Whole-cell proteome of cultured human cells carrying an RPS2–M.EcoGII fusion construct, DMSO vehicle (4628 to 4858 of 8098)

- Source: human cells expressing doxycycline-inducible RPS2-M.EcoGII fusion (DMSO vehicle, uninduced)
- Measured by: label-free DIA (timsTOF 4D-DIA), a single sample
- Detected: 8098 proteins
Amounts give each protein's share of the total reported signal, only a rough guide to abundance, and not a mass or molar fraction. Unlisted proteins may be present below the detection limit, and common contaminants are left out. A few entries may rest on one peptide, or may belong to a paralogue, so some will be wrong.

4628. MIEF1 – Mitochondrial dynamics protein MIEF1 [Q9NQG6] [23 ppm]
4629. PPFIBP1/PPFIBP2 – Liprin-beta-1 [Q86W92] [23 ppm]
4630. SHCBP1 – SHC SH2 domain-binding protein 1 [Q8NEM2] [23 ppm]
4631. NFRKB – Nuclear factor related to kappa-B-binding protein [Q6P4R8] [23 ppm]
4632. RWDD4 – RWD domain-containing protein 4 [Q6NW29] [23 ppm]
4633. NAB1/NAB2 – NGFI-A-binding protein 1 [Q13506] [23 ppm]
4634. CACTIN – Splicing factor Cactin [Q8WUQ7] [23 ppm]
4635. RSBN1 – Lysine-specific demethylase 9 [Q5VWQ0] [23 ppm]
4636. ITPR3 – Inositol 1,4,5-trisphosphate-gated calcium channel ITPR3 [Q14573] [23 ppm]
4637. LRRC42 – Leucine-rich repeat-containing protein 42 [Q9Y546] [23 ppm]
4638. KLF16 – Krueppel-like factor 16 [Q9BXK1] [23 ppm]
4639. RNF121 – E3 ubiquitin ligase RNF121 [Q9H920] [23 ppm]
4640. GMEB1 – Glucocorticoid modulatory element-binding protein 1 [Q9Y692] [23 ppm]
4641. JAK1 – Tyrosine-protein kinase JAK1 [P23458] [23 ppm]
4642. UPP1 – Uridine phosphorylase 1 [Q16831] [23 ppm]
4643. PDPK1 – 3-phosphoinositide-dependent protein kinase 1 [O15530] [23 ppm]
4644. GPC4 – Glypican-4 [O75487] [23 ppm]
4645. GAN – Gigaxonin [Q9H2C0] [23 ppm]
4646. MORC3 – MORC family CW-type zinc finger protein 3 [Q14149] [23 ppm]
4647. AKAP11 – A-kinase anchor protein 11 [Q9UKA4] [23 ppm]
4648. ANKRD13A – Ankyrin repeat domain-containing protein 13A [Q8IZ07] [23 ppm]
4649. PLPP3 – Phospholipid phosphatase 3 [O14495] [23 ppm]
4650. DOCK1 – Dedicator of cytokinesis protein 1 [Q14185] [23 ppm]
4651. PHYH – Phytanoyl-CoA dioxygenase, peroxisomal [O14832] [23 ppm]
4652. GPATCH8 – G patch domain-containing protein 8 [Q9UKJ3] [23 ppm]
4653. MAZ – Myc-associated zinc finger protein [P56270] [23 ppm]
4654. CLDND1 – Claudin domain-containing protein 1 [Q9NY35] [23 ppm]
4655. SEC14L2 – SEC14-like protein 2 [O76054] [23 ppm]
4656. C8orf82 – UPF0598 protein C8orf82 [Q6P1X6] [23 ppm]
4657. ITGA2 – Integrin alpha-2 [P17301] [23 ppm]
4658. LZTR1 – Leucine-zipper-like transcriptional regulator 1 [Q8N653] [23 ppm]
4659. P3H3 – Prolyl 3-hydroxylase 3 [Q8IVL6] [23 ppm]
4660. GOLM1 – Golgi membrane protein 1 [Q8NBJ4] [23 ppm]
4661. CAMLG – Guided entry of tail-anchored proteins factor CAMLG [P49069] [23 ppm]
4662. VRK2 – Serine/threonine-protein kinase VRK2 [Q86Y07] [23 ppm]
4663. FBXO9 – F-box only protein 9 [Q9UK97] [23 ppm]
4664. SAP30 – Histone deacetylase complex subunit SAP30 [O75446] [23 ppm]
4665. MBIP – MAP3K12-binding inhibitory protein 1 [Q9NS73] [23 ppm]
4666. SEPTIN10 – Septin-10 [Q9P0V9] [23 ppm]
4667. WASH3P/WASHC1/WASH2P – Putative WAS protein family homolog 3 [C4AMC7] [23 ppm]
4668. LAMTOR4 – Ragulator complex protein LAMTOR4 [Q0VGL1] [23 ppm]
4669. CAMKMT – Calmodulin-lysine N-methyltransferase [Q7Z624] [23 ppm]
4670. IP6K1 – Inositol hexakisphosphate kinase 1 [Q92551] [23 ppm]
4671. TAX1BP1 – Tax1-binding protein 1 [Q86VP1] [23 ppm]
4672. CNEP1R1 – Nuclear envelope phosphatase-regulatory subunit 1 [Q8N9A8] [23 ppm]
4673. PIBF1 – Progesterone-induced-blocking factor 1 [Q8WXW3] [23 ppm]
4674. PSTPIP2 – Proline-serine-threonine phosphatase-interacting protein 2 [Q9H939] [23 ppm]
4675. SPPL2A – Signal peptide peptidase-like 2A [Q8TCT8] [23 ppm]
4676. CRIPT – Cysteine-rich PDZ-binding protein [Q9P021] [23 ppm]
4677. CEP350 – Centrosome-associated protein 350 [Q5VT06] [23 ppm]
4678. EPHX2 – Bifunctional epoxide hydrolase 2 [P34913] [23 ppm]
4679. SLC38A7 – Sodium-coupled neutral amino acid transporter 7 [Q9NVC3] [23 ppm]
4680. AP3M2 – AP-3 complex subunit mu-2 [P53677] [23 ppm]
4681. DPF1 – Zinc finger protein neuro-d4 [Q92782] [23 ppm]
4682. PLA2G15 – Lysosomal phospholipase A and acyltransferase [Q8NCC3] [23 ppm]
4683. TTPAL – Alpha-tocopherol transfer protein-like [Q9BTX7] [23 ppm]
4684. PIAS1 – E3 SUMO-protein ligase PIAS1 [O75925] [23 ppm]
4685. TPP1 – Tripeptidyl-peptidase 1 [O14773] [23 ppm]
4686. SLC35E4 – Solute carrier family 35 member E4 [Q6ICL7] [23 ppm]
4687. MAP4K5 – Mitogen-activated protein kinase kinase kinase kinase 5 [Q9Y4K4] [23 ppm]
4688. IQSEC1 – IQ motif and SEC7 domain-containing protein 1 [Q6DN90] [23 ppm]
4689. CHDH – Choline dehydrogenase, mitochondrial [Q8NE62] [22 ppm]
4690. TMEM11 – Transmembrane protein 11, mitochondrial [P17152] [22 ppm]
4691. RABIF – Guanine nucleotide exchange factor MSS4 [P47224] [22 ppm]
4692. WWP2/WWP1 – NEDD4-like E3 ubiquitin-protein ligase WWP2 [O00308] [22 ppm]
4693. KIF20B – Kinesin-like protein KIF20B [Q96Q89] [22 ppm]
4694. CTPS2 – CTP synthase 2 [Q9NRF8] [22 ppm]
4695. EMB – Embigin [Q6PCB8] [22 ppm]
4696. MED16 – Mediator of RNA polymerase II transcription subunit 16 [Q9Y2X0] [22 ppm]
4697. MGA – MAX gene-associated protein [Q8IWI9] [22 ppm]
4698. TRIOBP – TRIO and F-actin-binding protein [Q9H2D6] [22 ppm]
4699. PTPRS – Receptor-type tyrosine-protein phosphatase S [Q13332] [22 ppm]
4700. RBM19 – Probable RNA-binding protein 19 [Q9Y4C8] [22 ppm]
4701. CTDNEP1 – CTD nuclear envelope phosphatase 1 [O95476] [22 ppm]
4702. FNBP1L – Formin-binding protein 1-like [Q5T0N5] [22 ppm]
4703. PIAS4 – E3 SUMO-protein ligase PIAS4 [Q8N2W9] [22 ppm]
4704. ARRDC1 – Arrestin domain-containing protein 1 [Q8N5I2] [22 ppm]
4705. NUDT19 – Acyl-coenzyme A diphosphatase NUDT19 [A8MXV4] [22 ppm]
4706. NCOR1/NCOR2 – Nuclear receptor corepressor 1 [O75376] [22 ppm]
4707. CPT1A – Carnitine O-palmitoyltransferase 1, liver isoform [P50416] [22 ppm]
4708. KLHL12 – Kelch-like protein 12 [Q53G59] [22 ppm]
4709. DYNLT3 – Dynein light chain Tctex-type 3 [P51808] [22 ppm]
4710. MRPL55 – Large ribosomal subunit protein mL55 [Q7Z7F7] [22 ppm]
4711. RAF1 – RAF proto-oncogene serine/threonine-protein kinase [P04049] [22 ppm]
4712. ZCCHC17 – Zinc finger CCHC domain-containing protein 17 [Q9NP64] [22 ppm]
4713. SIRT6 – NAD-dependent protein deacylase sirtuin-6 [Q8N6T7] [22 ppm]
4714. C16orf89 – UPF0764 protein C16orf89 [Q6UX73] [22 ppm]
4715. WDR81 – WD repeat-containing protein 81 [Q562E7] [22 ppm]
4716. SMYD5 – Protein-lysine N-trimethyltransferase SMYD5 [Q6GMV2] [22 ppm]
4717. PHC1 – Polyhomeotic-like protein 1 [P78364] [22 ppm]
4718. TAB2 – TGF-beta-activated kinase 1 and MAP3K7-binding protein 2 [Q9NYJ8] [22 ppm]
4719. TFE3 – Transcription factor E3 [P19532] [22 ppm]
4720. ZMYND8 – MYND-type zinc finger-containing chromatin reader ZMYND8 [Q9ULU4] [22 ppm]
4721. ANK3 – Ankyrin-3 [Q12955] [22 ppm]
4722. ACBD6 – Acyl-CoA-binding domain-containing protein 6 [Q9BR61] [22 ppm]
4723. DNAJB14 – DnaJ homolog subfamily B member 14 [Q8TBM8] [22 ppm]
4724. MICAL3 – [F-actin]-monooxygenase MICAL3 [Q7RTP6] [22 ppm]
4725. CERT1 – Ceramide transfer protein [Q9Y5P4] [22 ppm]
4726. PIH1D1 – PIH1 domain-containing protein 1 [Q9NWS0] [22 ppm]
4727. TMUB1 – Transmembrane and ubiquitin-like domain-containing protein 1 [Q9BVT8] [22 ppm]
4728. RPP40 – Ribonuclease P protein subunit p40 [O75818] [22 ppm]
4729. TOR1B – Torsin-1B [O14657] [22 ppm]
4730. KLHL7 – Kelch-like protein 7 [Q8IXQ5] [22 ppm]
4731. RAD51D – DNA repair protein RAD51 homolog 4 [O75771] [22 ppm]
4732. DHRS1 – Dehydrogenase/reductase SDR family member 1 [Q96LJ7] [22 ppm]
4733. ATR – Serine/threonine-protein kinase ATR [Q13535] [22 ppm]
4734. STAT2 – Signal transducer and activator of transcription 2 [P52630] [22 ppm]
4735. PSMC3IP – Homologous-pairing protein 2 homolog [Q9P2W1] [22 ppm]
4736. ARHGAP5 – Rho GTPase-activating protein 5 [Q13017] [22 ppm]
4737. ABHD4 – (Lyso)-N-acylphosphatidylethanolamine lipase [Q8TB40] [22 ppm]
4738. GFPT2 – Glutamine--fructose-6-phosphate aminotransferase [isomerizing] 2 [O94808] [22 ppm]
4739. WDR62 – WD repeat-containing protein 62 [O43379] [22 ppm]
4740. COQ9 – Ubiquinone biosynthesis protein COQ9, mitochondrial [O75208] [22 ppm]
4741. MRTFB – Myocardin-related transcription factor B [Q9ULH7] [22 ppm]
4742. FIGNL1 – Fidgetin-like protein 1 [Q6PIW4] [22 ppm]
4743. PAXBP1 – PAX3- and PAX7-binding protein 1 [Q9Y5B6] [22 ppm]
4744. KDM6A – Lysine-specific demethylase 6A [O15550] [22 ppm]
4745. PCCA – Propionyl-CoA carboxylase alpha chain, mitochondrial [P05165] [22 ppm]
4746. RAB2B – Ras-related protein Rab-2B [Q8WUD1] [22 ppm]
4747. PPP3CC – Serine/threonine-protein phosphatase 2B catalytic subunit gamma isoform [P48454] [22 ppm]
4748. C19orf47 – Uncharacterized protein C19orf47 [Q8N9M1] [22 ppm]
4749. LRRC8C – Volume-regulated anion channel subunit LRRC8C [Q8TDW0] [22 ppm]
4750. BCAR1 – Breast cancer anti-estrogen resistance protein 1 [P56945] [22 ppm]
4751. CBLL1 – E3 ubiquitin-protein ligase Hakai [Q75N03] [22 ppm]
4752. KAT6A – Histone acetyltransferase KAT6A [Q92794] [22 ppm]
4753. UBE2D1/UBE2D4 – Ubiquitin-conjugating enzyme E2 D1 [P51668] [22 ppm]
4754. DDA1 – DET1- and DDB1-associated protein 1 [Q9BW61] [22 ppm]
4755. PTMA – Prothymosin alpha [P06454] [22 ppm]
4756. UTP23 – rRNA-processing protein UTP23 homolog [Q9BRU9] [22 ppm]
4757. CSNK1G3 – Casein kinase I isoform gamma-3 [Q9Y6M4] [22 ppm]
4758. MAU2 – MAU2 chromatid cohesion factor homolog [Q9Y6X3] [22 ppm]
4759. SESTD1 – SEC14 domain and spectrin repeat-containing protein 1 [Q86VW0] [22 ppm]
4760. SLC30A9 – Proton-coupled zinc antiporter SLC30A9, mitochondrial [Q6PML9] [22 ppm]
4761. SLC25A20 – Mitochondrial carnitine/acylcarnitine carrier protein [O43772] [22 ppm]
4762. SP2 – Transcription factor Sp2 [Q02086] [22 ppm]
4763. ZNF830 – Zinc finger protein 830 [Q96NB3] [22 ppm]
4764. NME6 – Nucleoside diphosphate kinase 6 [O75414] [22 ppm]
4765. EML1 – Echinoderm microtubule-associated protein-like 1 [O00423] [22 ppm]
4766. COA7 – Cytochrome c oxidase assembly factor 7 [Q96BR5] [22 ppm]
4767. SHQ1 – Protein SHQ1 homolog [Q6PI26] [22 ppm]
4768. CAMKK2 – Calcium/calmodulin-dependent protein kinase kinase 2 [Q96RR4] [22 ppm]
4769. FRYL – Protein furry homolog-like [O94915] [22 ppm]
4770. EIF2AK4 – eIF-2-alpha kinase GCN2 [Q9P2K8] [22 ppm]
4771. TSR3 – 18S rRNA aminocarboxypropyltransferase [Q9UJK0] [22 ppm]
4772. SLC44A2 – Choline transporter-like protein 2 [Q8IWA5] [22 ppm]
4773. SERINC3 – Serine incorporator 3 [Q13530] [22 ppm]
4774. PAXIP1 – PAX-interacting protein 1 [Q6ZW49] [22 ppm]
4775. TLCD3A – TLC domain-containing protein 3A [Q8TBR7] [22 ppm]
4776. SLC20A1 – Sodium-dependent phosphate transporter 1 [Q8WUM9] [22 ppm]
4777. TRIM5/TRIM6/TRIM34 – Tripartite motif-containing protein 5 [Q9C035] [22 ppm]
4778. THNSL1 – Threonine synthase-like 1 [Q8IYQ7] [22 ppm]
4779. SMG7 – Nonsense-mediated mRNA decay factor SMG7 [Q92540] [22 ppm]
4780. PRUNE1 – Exopolyphosphatase PRUNE1 [Q86TP1] [22 ppm]
4781. MCC – Colorectal mutant cancer protein [P23508] [22 ppm]
4782. SINHCAF – SIN3-HDAC complex-associated factor [Q9NP50] [22 ppm]
4783. USE1 – Vesicle transport protein USE1 [Q9NZ43] [22 ppm]
4784. MERTK – Tyrosine-protein kinase Mer [Q12866] [22 ppm]
4785. SMCR8 – Guanine nucleotide exchange protein SMCR8 [Q8TEV9] [22 ppm]
4786. TMED3 – Transmembrane emp24 domain-containing protein 3 [Q9Y3Q3] [22 ppm]
4787. WDR89 – WD repeat-containing protein 89 [Q96FK6] [22 ppm]
4788. ABCC5 – ATP-binding cassette sub-family C member 5 [O15440] [22 ppm]
4789. TAF8 – Transcription initiation factor TFIID subunit 8 [Q7Z7C8] [22 ppm]
4790. INTS6L/INTS6 – Integrator complex subunit 6-like [Q5JSJ4] [22 ppm]
4791. GHDC – GH3 domain-containing protein [Q8N2G8] [22 ppm]
4792. METTL2A/METTL2B – tRNA N(3)-cytidine methyltransferase METTL2A [Q96IZ6] [22 ppm]
4793. ZIC5 – Zinc finger protein ZIC 5 [Q96T25] [22 ppm]
4794. PLEKHJ1 – Pleckstrin homology domain-containing family J member 1 [Q9NW61] [21 ppm]
4795. COA1 – Cytochrome c oxidase assembly factor 1 homolog [Q9GZY4] [21 ppm]
4796. PHAF1 – Phagosome assembly factor 1 [Q9BSU1] [21 ppm]
4797. POLR3G – DNA-directed RNA polymerase III subunit RPC7 [O15318] [21 ppm]
4798. SNX11 – Sorting nexin-11 [Q9Y5W9] [21 ppm]
4799. DVL3 – Segment polarity protein dishevelled homolog DVL-3 [Q92997] [21 ppm]
4800. N4BP1 – NEDD4-binding protein 1 [O75113] [21 ppm]
4801. FBXL20 – F-box/LRR-repeat protein 20 [Q96IG2] [21 ppm]
4802. TRIM21 – E3 ubiquitin-protein ligase TRIM21 [P19474] [21 ppm]
4803. TEDC1 – Tubulin epsilon and delta complex protein 1 [Q86SX3] [21 ppm]
4804. PTGR2 – Prostaglandin reductase 2 [Q8N8N7] [21 ppm]
4805. TSPAN13/TSPAN31 – Tetraspanin-13 [O95857] [21 ppm]
4806. GALT – Galactose-1-phosphate uridylyltransferase [P07902] [21 ppm]
4807. KIFAP3 – Kinesin-associated protein 3 [Q92845] [21 ppm]
4808. RSBN1L – Lysine-specific demethylase RSBN1L [Q6PCB5] [21 ppm]
4809. MPDZ – Multiple PDZ domain protein [O75970] [21 ppm]
4810. KIF7 – Kinesin-like protein KIF7 [Q2M1P5] [21 ppm]
4811. RREB1 – Ras-responsive element-binding protein 1 [Q92766] [21 ppm]
4812. DPH7 – Diphthine methyltransferase [Q9BTV6] [21 ppm]
4813. TCTN3 – Tectonic-3 [Q6NUS6] [21 ppm]
4814. CENPU – Centromere protein U [Q71F23] [21 ppm]
4815. ADAM9 – Disintegrin and metalloproteinase domain-containing protein 9 [Q13443] [21 ppm]
4816. BLOC1S5 – Biogenesis of lysosome-related organelles complex 1 subunit 5 [Q8TDH9] [21 ppm]
4817. RING1 – E3 ubiquitin-protein ligase RING1 [Q06587] [21 ppm]
4818. KMT2C – Histone-lysine N-methyltransferase 2C [Q8NEZ4] [21 ppm]
4819. L3HYPDH – Trans-3-hydroxy-L-proline dehydratase [Q96EM0] [21 ppm]
4820. ITFG2 – KICSTOR complex protein ITFG2 [Q969R8] [21 ppm]
4821. DDHD1 – Phospholipase DDHD1 [Q8NEL9] [21 ppm]
4822. HIRA – Protein HIRA [P54198] [21 ppm]
4823. AURKA – Aurora kinase A [O14965] [21 ppm]
4824. ZFY/ZFX – Zinc finger Y-chromosomal protein [P08048] [21 ppm]
4825. HDAC8 – Histone deacetylase 8 [Q9BY41] [21 ppm]
4826. TUT7 – Terminal uridylyltransferase 7 [Q5VYS8] [21 ppm]
4827. NCK2 – Cytoplasmic protein NCK2 [O43639] [21 ppm]
4828. DSCC1 – Sister chromatid cohesion protein DCC1 [Q9BVC3] [21 ppm]
4829. TMEM115 – Transmembrane protein 115 [Q12893] [21 ppm]
4830. CDKN1A – Cyclin-dependent kinase inhibitor 1 [P38936] [21 ppm]
4831. PKP4 – Plakophilin-4 [Q99569] [21 ppm]
4832. RAB39A – Ras-related protein Rab-39A [Q14964] [21 ppm]
4833. RPP21 – Ribonuclease P protein subunit p21 [Q9H633] [21 ppm]
4834. KLHL11 – Kelch-like protein 11 [Q9NVR0] [21 ppm]
4835. GXYLT1 – Glucoside xylosyltransferase 1 [Q4G148] [21 ppm]
4836. NMNAT1 – Nicotinamide/nicotinic acid mononucleotide adenylyltransferase 1 [Q9HAN9] [21 ppm]
4837. PRKD1/PRKD3 – Serine/threonine-protein kinase D1 [Q15139] [21 ppm]
4838. ARHGEF40 – Rho guanine nucleotide exchange factor 40 [Q8TER5] [21 ppm]
4839. RAC3 – Ras-related C3 botulinum toxin substrate 3 [P60763] [21 ppm]
4840. GEMIN2 – Gem-associated protein 2 [O14893] [21 ppm]
4841. PLPP6 – Polyisoprenoid diphosphate/phosphate phosphohydrolase PLPP6 [Q8IY26] [21 ppm]
4842. ZCCHC9 – Zinc finger CCHC domain-containing protein 9 [Q8N567] [21 ppm]
4843. ZBED1 – E3 SUMO-protein ligase ZBED1 [O96006] [21 ppm]
4844. CROT – Peroxisomal carnitine O-octanoyltransferase [Q9UKG9] [21 ppm]
4845. SLC25A25 – Mitochondrial adenyl nucleotide antiporter SLC25A25 [Q6KCM7] [21 ppm]
4846. MSL3 – MSL complex subunit 3 [Q8N5Y2] [21 ppm]
4847. DCAF10 – DDB1- and CUL4-associated factor 10 [Q5QP82] [21 ppm]
4848. ARHGAP35 – Rho GTPase-activating protein 35 [Q9NRY4] [21 ppm]
4849. DAB2 – Disabled homolog 2 [P98082] [21 ppm]
4850. NSD1 – Histone-lysine N-methyltransferase, H3 lysine-36 specific [Q96L73] [21 ppm]
4851. KMT2B – Histone-lysine N-methyltransferase 2B [Q9UMN6] [21 ppm]
4852. AVEN – Cell death regulator Aven [Q9NQS1] [21 ppm]
4853. RECQL4 – ATP-dependent DNA helicase Q4 [O94761] [21 ppm]
4854. ARID3B – AT-rich interactive domain-containing protein 3B [Q8IVW6] [21 ppm]
4855. TAF7 – Transcription initiation factor TFIID subunit 7 [Q15545] [21 ppm]
4856. CUL7 – Cullin-7 [Q14999] [21 ppm]
4857. NSRP1 – Nuclear speckle splicing regulatory protein 1 [Q9H0G5] [21 ppm]
4858. DIS3L – DIS3-like exonuclease 1 [Q8TF46] [21 ppm]